**Proteome of mouse blastocysts [1-197 of 5931]**

Mouse blastocysts were lysed whole and analysed by low-input proteomics. The blastocyst has a fluid-filled cavity, an outer trophectoderm and an inner cell mass, and at this stage it is still surrounded by the zona pellucida.

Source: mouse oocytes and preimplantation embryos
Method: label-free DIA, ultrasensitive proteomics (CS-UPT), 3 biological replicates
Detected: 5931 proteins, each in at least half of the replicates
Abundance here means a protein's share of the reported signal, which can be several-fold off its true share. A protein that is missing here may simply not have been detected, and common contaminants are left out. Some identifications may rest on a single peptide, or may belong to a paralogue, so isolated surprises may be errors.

| Gene | Protein id | Description | Amount (ppm) |
| --- | --- | --- | --- |
| Hsp90ab1 | P11499 | Heat shock protein HSP 90-beta | 18000 |
| Hist1h2bp | Q8CGP2 | Histone H2B type 1-P | 15000 |
| H4c1 | P62806 | Histone H4 | 12000 |
| Zp3 | P10761 | Zona pellucida sperm-binding protein 3 | 11000 |
| H1-3 | P43277 | Histone H1.3 | 8600 |
| Hspa8 | P63017 | Heat shock cognate 71 kDa protein | 8100 |
| Sugp1 | Q8CH02 | SURP and G-patch domain-containing protein 1 | 7900 |
| H3c1/H3c2 | P68433 | Histone H3.1 | 7700 |
| Padi6 | Q8K3V4 | Inactive protein-arginine deiminase type-6 | 7600 |
| Ldhb | P16125 | L-lactate dehydrogenase B chain | 6900 |
| Ooep | Q9CWE6 | Oocyte-expressed protein homolog | 5800 |
| Tubb4b | P68372 | Tubulin beta-4B chain | 5200 |
| Dnmt1 | P13864 | DNA (cytosine-5)-methyltransferase 1 | 5000 |
| Zp2 | P20239 | Zona pellucida sperm-binding protein 2 | 4900 |
| Ubb/Ubc | P0CG49 | Polyubiquitin-B | 4700 |
| Actc1 | P68033 | Actin, alpha cardiac muscle 1 | 4600 |
| Prdx1 | P35700 | Peroxiredoxin-1 | 4500 |
| Nlrp14 | Q6B966 | NACHT, LRR and PYD domains-containing protein 14 | 4400 |
| Prdx4 | O08807 | Peroxiredoxin-4 | 4400 |
| Eef2 | P58252 | Elongation factor 2 | 4200 |
| H2ac4/H2ac6/H2ac7/… | C0HKE1 | Histone H2A type 1-B | 4100 |
| Pla2g4c | Q64GA5 | Cytosolic phospholipase A2 gamma | 3800 |
| Srsf1 | Q6PDM2 | Serine/arginine-rich splicing factor 1 | 3700 |
| Hspd1 | P63038 | 60 kDa heat shock protein, mitochondrial | 3700 |
| Zp1 | Q62005 | Zona pellucida sperm-binding protein 1 | 3600 |
| Impdh2 | P24547 | Inosine-5'-monophosphate dehydrogenase 2 | 3500 |
| Rpl7a | P12970 | Large ribosomal subunit protein eL8 | 3500 |
| Rps25 | P62852 | Small ribosomal subunit protein eS25 | 3400 |
| Rps9 | Q6ZWN5 | Small ribosomal subunit protein uS4 | 3300 |
| Actbl2 | Q8BFZ3 | Beta-actin-like protein 2 | 3200 |
| Hspa9 | P38647 | Stress-70 protein, mitochondrial | 3100 |
| Eif4a1 | P60843 | Eukaryotic initiation factor 4A-I | 3100 |
| Tuba1a | P68369 | Tubulin alpha-1A chain | 3000 |
| Slc25a5 | P51881 | ADP/ATP translocase 2 | 2900 |
| Bpgm | P15327 | Bisphosphoglycerate mutase | 2900 |
| Ckb | Q04447 | Creatine kinase B-type | 2900 |
| Ran | P62827 | GTP-binding nuclear protein Ran | 2900 |
| Atp5f1a | Q03265 | ATP synthase F(1) complex subunit alpha, mitochondrial | 2900 |
| Rdx | P26043 | Radixin | 2900 |
| Rpl18 | P35980 | Large ribosomal subunit protein eL18 | 2800 |
| Akr1b1 | P45376 | Aldo-keto reductase family 1 member B1 | 2800 |
| Hspe1 | Q64433 | 10 kDa heat shock protein, mitochondrial | 2800 |
| Hsp90b1 | P08113 | Endoplasmin | 2800 |
| Cs | Q9CZU6 | Citrate synthase, mitochondrial | 2800 |
| Rpl13 | P47963 | Large ribosomal subunit protein eL13 | 2700 |
| Sugt1 | Q9CX34 | Protein SGT1 homolog | 2700 |
| Rpl6 | P47911 | Large ribosomal subunit protein eL6 | 2600 |
| Rpl7 | P14148 | Large ribosomal subunit protein uL30 | 2600 |
| Rps14 | P62264 | Small ribosomal subunit protein uS11 | 2600 |
| Isyna1 | Q9JHU9 | Inositol-3-phosphate synthase 1 | 2500 |
| Phaf1 | Q922R1 | Phagosome assembly factor 1 | 2500 |
| Uhrf1 | Q8VDF2 | E3 ubiquitin-protein ligase UHRF1 | 2500 |
| Cltc | Q68FD5 | Clathrin heavy chain 1 | 2500 |
| Actg1 | P63260 | Actin, cytoplasmic 2 | 2500 |
| Aass | Q99K67 | Alpha-aminoadipic semialdehyde synthase, mitochondrial | 2400 |
| Pebp1 | P70296 | Phosphatidylethanolamine-binding protein 1 | 2400 |
| Rps4x | P62702 | Small ribosomal subunit protein eS4 | 2400 |
| Ogdh | Q60597 | 2-oxoglutarate dehydrogenase complex component E1 | 2300 |
| Pecr | Q99MZ7 | Peroxisomal trans-2-enoyl-CoA reductase | 2300 |
| Hsp90aa1 | P07901 | Heat shock protein HSP 90-alpha | 2200 |
| Cfl1 | P18760 | Cofilin-1 | 2200 |
| Ezhip | B1B0V2 | EZH inhibitory protein | 2200 |
| Rpsa | P14206 | Small ribosomal subunit protein uS2 | 2200 |
| Eef1d | P57776 | Elongation factor 1-delta | 2200 |
| Tle6 | Q9WVB3 | Transducin-like enhancer protein 6 | 2200 |
| Eef1a1 | P10126 | Elongation factor 1-alpha 1 | 2200 |
| Nlrp4f | Q66X05 | NACHT, LRR and PYD domains-containing protein 4F | 2100 |
| Rpl3 | P27659 | Large ribosomal subunit protein uL3 | 2100 |
| Pa2g4 | P50580 | Proliferation-associated protein 2G4 | 2100 |
| Acat1 | Q8QZT1 | Acetyl-CoA acetyltransferase, mitochondrial | 2100 |
| Rpl8 | P62918 | Large ribosomal subunit protein uL2 | 2100 |
| Rpl22 | P67984 | Large ribosomal subunit protein eL22 | 2100 |
| Hnrnpk | P61979 | Heterogeneous nuclear ribonucleoprotein K | 2100 |
| Mdh2 | P08249 | Malate dehydrogenase, mitochondrial | 2000 |
| Ldha | P06151 | L-lactate dehydrogenase A chain | 1900 |
| Zbed3 | Q9D0L1 | Zinc finger BED domain-containing protein 3 | 1900 |
| Aldoa | P05064 | Fructose-bisphosphate aldolase A | 1800 |
| Rps18 | P62270 | Small ribosomal subunit protein uS13 | 1800 |
| Uchl1 | Q9R0P9 | Ubiquitin carboxyl-terminal hydrolase isozyme L1 | 1800 |
| Khdc3 | Q9CWU5 | KH domain-containing protein 3 | 1800 |
| H1-5 | P43276 | Histone H1.5 | 1800 |
| Rpl27a | P14115 | Large ribosomal subunit protein uL15 | 1800 |
| Rpl23a | P62751 | Large ribosomal subunit protein uL23 | 1800 |
| Anp32a | O35381 | Acidic leucine-rich nuclear phosphoprotein 32 family member A | 1700 |
| Spin1 | Q61142 | Spindlin-1 | 1700 |
| Nlrp9b | Q66X22 | NACHT, LRR and PYD domains-containing protein 9B | 1700 |
| Slc25a3 | Q8VEM8 | Solute carrier family 25 member 3 | 1700 |
| Myh10 | Q61879 | Myosin-10 | 1700 |
| Ywhaz | P63101 | 14-3-3 protein zeta/delta | 1700 |
| Ncl | P09405 | Nucleolin | 1700 |
| Ppia | P17742 | Peptidyl-prolyl cis-trans isomerase A | 1700 |
| Pkm | P52480 | Pyruvate kinase PKM | 1700 |
| Vcp | Q01853 | Transitional endoplasmic reticulum ATPase | 1700 |
| Rps16 | P14131 | Small ribosomal subunit protein uS9 | 1700 |
| Dld | O08749 | Dihydrolipoyl dehydrogenase, mitochondrial | 1700 |
| Pcbp1 | P60335 | Poly(rC)-binding protein 1 | 1700 |
| Rps11 | P62281 | Small ribosomal subunit protein uS17 | 1600 |
| Rpl27 | P61358 | Large ribosomal subunit protein eL27 | 1600 |
| Eef1g | Q9D8N0 | Elongation factor 1-gamma | 1600 |
| Rps23 | P62267 | Small ribosomal subunit protein uS12 | 1600 |
| Cryl1 | Q99KP3 | Lambda-crystallin homolog | 1600 |
| Rpl15 | Q9CZM2 | Large ribosomal subunit protein eL15 | 1600 |
| Ube2d3 | P61079 | Ubiquitin-conjugating enzyme E2 D3 | 1600 |
| Npm1 | Q61937 | Nucleophosmin | 1600 |
| Cct3 | P80318 | T-complex protein 1 subunit gamma | 1600 |
| Rpl4 | Q9D8E6 | Large ribosomal subunit protein uL4 | 1600 |
| Pdia3 | P27773 | Protein disulfide-isomerase A3 | 1600 |
| Got1 | P05201 | Aspartate aminotransferase, cytoplasmic | 1500 |
| Hspa5 | P20029 | Endoplasmic reticulum chaperone BiP | 1500 |
| Rps7 | P62082 | Small ribosomal subunit protein eS7 | 1500 |
| Hsph1 | Q61699 | Heat shock protein 105 kDa | 1500 |
| Rpl14 | Q9CR57 | Large ribosomal subunit protein eL14 | 1500 |
| Hnrnpa1 | P49312 | Heterogeneous nuclear ribonucleoprotein A1 | 1500 |
| Cct8 | P42932 | T-complex protein 1 subunit theta | 1500 |
| Phb1 | P67778 | Prohibitin 1 | 1500 |
| Rpl29 | P47915 | Large ribosomal subunit protein eL29 | 1500 |
| Hnrnpa2b1 | O88569 | Heterogeneous nuclear ribonucleoproteins A2/B1 | 1500 |
| Atp5f1b | P56480 | ATP synthase F(1) complex catalytic subunit beta, mitochondrial | 1500 |
| Slc25a31 | Q3V132 | ADP/ATP translocase 4 | 1400 |
| Akr1a1 | Q9JII6 | Aldo-keto reductase family 1 member A1 | 1400 |
| Hnrnpu | Q8VEK3 | Heterogeneous nuclear ribonucleoprotein U | 1400 |
| Nlrp5 | Q9R1M5 | NACHT, LRR and PYD domains-containing protein 5 | 1400 |
| Cct7 | P80313 | T-complex protein 1 subunit eta | 1400 |
| Rack1 | P68040 | Small ribosomal subunit protein RACK1 | 1400 |
| Nudt5 | Q9JKX6 | ADP-sugar pyrophosphatase | 1400 |
| Rpl12 | P35979 | Large ribosomal subunit protein uL11 | 1400 |
| Rps6 | P62754 | Small ribosomal subunit protein eS6 | 1400 |
| Npm2 | Q80W85 | Nucleoplasmin-2 | 1300 |
| Kpnb1 | P70168 | Importin subunit beta-1 | 1300 |
| G6pdx | Q00612 | Glucose-6-phosphate 1-dehydrogenase X | 1300 |
| Nlrp4a | Q8BU40 | NACHT, LRR and PYD domains-containing protein 4A | 1300 |
| Ak4 | Q9WUR9 | Adenylate kinase 4, mitochondrial | 1300 |
| Rpl35a | O55142 | Large ribosomal subunit protein eL33 | 1300 |
| Prdx2 | Q61171 | Peroxiredoxin-2 | 1300 |
| Ywhag | P61982 | 14-3-3 protein gamma | 1300 |
| Ak2 | Q9WTP6 | Adenylate kinase 2, mitochondrial | 1300 |
| Rpl19 | P84099 | Large ribosomal subunit protein eL19 | 1300 |
| Rps5 | P97461 | Small ribosomal subunit protein uS7 | 1300 |
| Rpl17 | Q9CPR4 | Large ribosomal subunit protein uL22 | 1300 |
| Aldh9a1 | Q9JLJ2 | 4-trimethylaminobutyraldehyde dehydrogenase | 1300 |
| Hnrnpc | Q9Z204 | Heterogeneous nuclear ribonucleoproteins C1/C2 | 1300 |
| Phb2 | O35129 | Prohibitin-2 | 1300 |
| Rpl31 | P62900 | Large ribosomal subunit protein eL31 | 1300 |
| Rps3 | P62908 | Small ribosomal subunit protein uS3 | 1300 |
| Ddx5 | Q61656 | Probable ATP-dependent RNA helicase DDX5 | 1200 |
| Rps3a | P97351 | Small ribosomal subunit protein eS1 | 1200 |
| Uba1 | Q02053 | Ubiquitin-like modifier-activating enzyme 1 | 1200 |
| Fau | P62862 | Ubiquitin-like FUBI-ribosomal protein eS30 fusion protein | 1200 |
| Gsta1 | P13745 | Glutathione S-transferase A1 | 1200 |
| Trim28 | Q62318 | Transcription intermediary factor 1-beta | 1200 |
| Gdpd1 | Q9CRY7 | Lysophospholipase D GDPD1 | 1200 |
| Alpg | P24823 | Alkaline phosphatase, germ cell type | 1200 |
| Pabpc1 | P29341 | Polyadenylate-binding protein 1 | 1200 |
| Sfpq | Q8VIJ6 | Splicing factor, proline- and glutamine-rich | 1200 |
| Idh3a | Q9D6R2 | Isocitrate dehydrogenase [NAD] subunit alpha, mitochondrial | 1200 |
| Anxa7 | Q07076 | Annexin A7 | 1200 |
| Rpl11 | Q9CXW4 | Large ribosomal subunit protein uL5 | 1200 |
| H1-4 | P43274 | Histone H1.4 | 1200 |
| Sod1 | P08228 | Superoxide dismutase [Cu-Zn] | 1200 |
| Rplp0 | P14869 | Large ribosomal subunit protein uL10 | 1200 |
| Cand1 | Q6ZQ38 | Cullin-associated NEDD8-dissociated protein 1 | 1200 |
| Dlst | Q9D2G2 | Dihydrolipoyllysine-residue succinyltransferase component of 2-oxoglutarate dehydrogenase complex, mitochondrial | 1200 |
| Rps8 | P62242 | Small ribosomal subunit protein eS8 | 1200 |
| P4hb | P09103 | Protein disulfide-isomerase | 1200 |
| Dppa5a | Q9CQS7 | Developmental pluripotency-associated protein 5A | 1200 |
| Hmgb1 | P63158 | High mobility group protein B1 | 1100 |
| Prdx5 | P99029 | Peroxiredoxin-5, mitochondrial | 1100 |
| Srsf3 | P84104 | Serine/arginine-rich splicing factor 3 | 1100 |
| Gapdh | P16858 | Glyceraldehyde-3-phosphate dehydrogenase | 1100 |
| H1-2 | P15864 | Histone H1.2 | 1100 |
| Stip1 | Q60864 | Stress-induced-phosphoprotein 1 | 1100 |
| Gpd1l | Q3ULJ0 | Glycerol-3-phosphate dehydrogenase 1-like protein | 1100 |
| Tcp1 | P11983 | T-complex protein 1 subunit alpha | 1100 |
| Rpl24 | Q8BP67 | Large ribosomal subunit protein eL24 | 1000 |
| Atp5mf | P56135 | ATP synthase F(0) complex subunit f, mitochondrial | 1000 |
| Rpl18a | P62717 | Large ribosomal subunit protein eL20 | 1000 |
| Rps19 | Q9CZX8 | Small ribosomal subunit protein eS19 | 1000 |
| Rps13 | P62301 | Small ribosomal subunit protein uS15 | 990 |
| Eif3a | P23116 | Eukaryotic translation initiation factor 3 subunit A | 990 |
| Aldh2 | P47738 | Aldehyde dehydrogenase, mitochondrial | 990 |
| Paox | Q8C0L6 | Peroxisomal N(1)-acetyl-spermine/spermidine oxidase | 990 |
| Rpl13a | P19253 | Large ribosomal subunit protein uL13 | 990 |
| Nsfl1c | Q9CZ44 | NSFL1 cofactor p47 | 980 |
| Khsrp | Q3U0V1 | Far upstream element-binding protein 2 | 980 |
| Bcl2l10 | Q9Z0F3 | Bcl-2-like protein 10 | 980 |
| Hnrnpm | Q9D0E1 | Heterogeneous nuclear ribonucleoprotein M | 980 |
| Atp5po | Q9DB20 | ATP synthase peripheral stalk subunit OSCP, mitochondrial | 980 |
| Rcc2 | Q8BK67 | Protein RCC2 | 960 |
| Rpl34 | Q9D1R9 | Large ribosomal subunit protein eL34 | 960 |
| Rpl38 | Q9JJI8 | Large ribosomal subunit protein eL38 | 960 |
| Adss2 | P46664 | Adenylosuccinate synthetase isozyme 2 | 950 |
| Gdi2 | Q61598 | Rab GDP dissociation inhibitor beta | 950 |
| Fkbp4 | P30416 | Peptidyl-prolyl cis-trans isomerase FKBP4 | 950 |
| Rpl21 | O09167 | Large ribosomal subunit protein eL21 | 950 |
| Tkt | P40142 | Transketolase | 940 |
| Immt | Q8CAQ8 | MICOS complex subunit Mic60 | 940 |
| Ywhab | Q9CQV8 | 14-3-3 protein beta/alpha | 930 |

Core and linker histones are now near the top of the list, just behind Hsp90ab1. Ribosomal proteins and mitochondrial proteins such as Hspa9, Atp5f1a, citrate synthase and Slc25a5 are also prominent, in line with the growth and increased oxidative metabolism of the blastocyst. The zona pellucida proteins and some maternal proteins such as Padi6 and Ooep are still among the most abundant.